Rattus norvegicus Carbonic anhydrase 2 (Ca2)

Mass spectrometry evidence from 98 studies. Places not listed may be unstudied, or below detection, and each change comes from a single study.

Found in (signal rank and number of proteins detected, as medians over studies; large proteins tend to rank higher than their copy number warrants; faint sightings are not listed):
blood | rank 30 of 1400 (1 study)
primitive heart tube | rank 72 of 7100 (1 study)
heart primordium | rank 91 of 7200 (1 study)
retina | rank 26 of 520 (2 studies, 17 to 34)
cochlea | rank 52 of 2000 (1 study)
lung | rank 92 of 5100 (3 studies, 63 to 93)
spleen | rank 71 of 2600 (1 study)
kidney | rank 110 of 4000 (6 studies, 59 to 160)
right atrium | rank 140 of 5700 (1 study)
left atrium | rank 150 of 5600 (1 study)
colon | rank 94 of 1800 (1 study)
neocortex | rank 130 of 3300 (1 study)
kidney tubules | rank 170 of 5900 (1 study)
brain | rank 140 of 3200 (9 studies, middle half 90 to 170)
urine | rank 120 of 1900 (1 study)
thymus | rank 180 of 3800 (1 study)
nucleus accumbens | rank 230 of 5900 (2 studies, 130 to 320)
cerebellar white matter | rank 210 of 4900 (1 study)
cerebral cortex | rank 190 of 3900 (1 study)
trigeminal ganglion | rank 230 of 4800 (1 study)
right ventricle | rank 250 of 5300 (1 study)
periodontal ligament | rank 48 of 190 (1 study)
glomerulus | rank 280 of 6200 (1 study)
hippocampus | rank 240 of 4000 (11 studies, middle half 160 to 300)
left ventricle | rank 280 of 5400 (1 study)
submandibular gland | rank 270 of 4700 (1 study)
medial amygdala | rank 340 of 4500 (1 study)
cerebrospinal fluid | rank 140 of 730 (2 studies)
frontal cortex | rank 400 of 5800 (2 studies, 170 to 620)
spinal cord | rank 400 of 5500 (4 studies, 290 to 640)
lateral septum | rank 350 of 3800 (1 study)
heart | rank 350 of 3100 (12 studies, middle half 270 to 530)
cerebellum molecular layer | rank 480 of 5100 (1 study)
medial prefrontal cortex | rank 450 of 4500 (1 study)
blood plasma | rank 170 of 650 (2 studies, 110 to 240)
liver | rank 450 of 3300 (13 studies, middle half 340 to 630)
heart left ventricle | rank 450 of 3300 (5 studies, 140 to 1000)
spinal dorsal horn | rank 360 of 1700 (1 study)
testis | rank 540 of 3000 (4 studies, 330 to 840)
bronchoalveolar lavage fluid | rank 220 of 470 (1 study)
visual cortex | rank 440 of 1900 (1 study)
prostate | rank 630 of 3900 (1 study)
INS-1E cells | rank 1200 of 10000 (1 study)
skeletal muscle | rank 650 of 2600 (2 studies, 510 to 790)
ovary | rank 650 of 2400 (1 study)
muscle | rank 520 of 1400 (1 study)
intestinal fluid | rank 300 of 480 (1 study)
heart ventricle | rank 750 of 2100 (1 study)
neurointermediate lobe of pituitary | rank 1400 of 7400 (2 studies, 1100 to 1700)
primary hepatocytes | rank 1100 of 2200 (1 study)
cultured neuronal cells | rank 2200 of 6300 (1 study)
INS-1 832/13 cells | rank 1600 of 3200 (1 study)
cardiomyocytes | rank 2200 of 5500 (1 study)
oligodendrocyte precursor cells | rank 2000 of 3400 (1 study)

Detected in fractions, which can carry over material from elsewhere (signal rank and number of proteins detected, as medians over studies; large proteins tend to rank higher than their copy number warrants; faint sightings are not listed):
juxtamedullary renal cortex, depleted of abundant proteins | rank 45 of 1500 (1 study)
outer renal cortex, depleted of abundant proteins | rank 51 of 1500 (1 study)
hippocampus, synaptoneurosomes | rank 350 of 3800 (1 study)
INS-1E cells, cytoplasm | rank 480 of 6800 (1 study)
prefrontal cortex, cytosol | rank 200 of 1200 (2 studies)
striatum, membranes | rank 300 of 2400 (1 study)
hippocampus, synaptosomes | rank 310 of 2100 (1 study)
prefrontal cortex, synaptosol | rank 200 of 850 (1 study)
frontal cortex, synaptosomes | rank 840 of 6700 (1 study)
prefrontal cortex, synaptosomes | rank 500 of 1800 (1 study)
liver, microsomes | rank 870 of 5400 (1 study)
brain, synaptic vesicles | rank 940 of 3200 (1 study)

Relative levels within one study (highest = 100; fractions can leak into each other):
spleen 100, kidney 88, lung 87, brain 83, down to testis 14
lung 100, kidney 92, skeletal muscle 9, testis 7
brain 100, kidney 98, liver 38, testis 22
microvascular fragment spheroids 100, angiotumoroids 55, tumor cell spheroids 13
fractions of INS-1E cells: cytoplasm 100, whole 26, nucleus 1, membranes 1

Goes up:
angiotumoroids of primary rat breast tumor cells co-cultured with adipose-derived microvascular fragments in low-attachment culture vs spheroids of primary rat breast tumor cells grown in low-attachment culture | angiotumoroid (tumor cells plus microvascular fragments) vs tumor cell spheroid | 3.5x (n=4)
left ventricular myocardium of adult male Sprague-Dawley rats | 4 h after 13.5 min ischemia-reperfusion vs early time point, without preconditioning | 2.4x (n=8)

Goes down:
angiotumoroids of primary rat breast tumor cells co-cultured with adipose-derived microvascular fragments in low-attachment culture vs spheroids of rat adipose-derived microvascular fragments grown in low-attachment culture | angiotumoroid (tumor cells plus microvascular fragments) vs microvascular fragment spheroid | 1.7x (n=4)
colonic epithelial cells isolated from male Wistar Munich rats | bile acid diet (1% w/w, 10 days) vs control diet | 2x (n=5)
hippocampus of 8.5-month-old male rats | NHE6 knockout vs wild type | 2.2x (n=7)

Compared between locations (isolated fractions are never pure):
Rattus norvegicus brain | synaptic vesicle fraction vs synaptosome fraction | 3.1x lower (n=3)
Rattus norvegicus | brain vs liver | 2.5x higher (n=3)
femoral bone tissue of rats | defect callus with scaffold vs contralateral bone, non-diabetic rats, 21 days | 1.8x lower (n=4)
femoral bone tissue of rats | defect callus with scaffold vs contralateral bone, diabetic rats, 21 days | 1.8x lower (n=4)
Rattus norvegicus INS-1E cells | cytoplasm vs total lysate | 2.7x higher (n=3)
Rattus norvegicus INS-1E cells | membrane fraction vs total lysate | 73x lower (n=3)
Rattus norvegicus INS-1E cells | nucleus vs total lysate | 24x lower (n=3)
Rattus norvegicus | kidney vs liver | 2.5x higher (n=3)
Rattus norvegicus | liver vs brain | 4.5x lower (n=8, technical repeats)
Rattus norvegicus | skeletal muscle vs liver, both fresh frozen | 3x lower (n=4)
Rattus norvegicus | skeletal muscle vs heart | 2.4x lower (n=8, technical repeats)
Rattus norvegicus | leg muscle vs kidney | 9.6x lower (n=4)
Rattus norvegicus | testis vs liver, both fresh frozen | 2x lower (n=4)
Rattus norvegicus | testis vs kidney | 12x lower (n=4)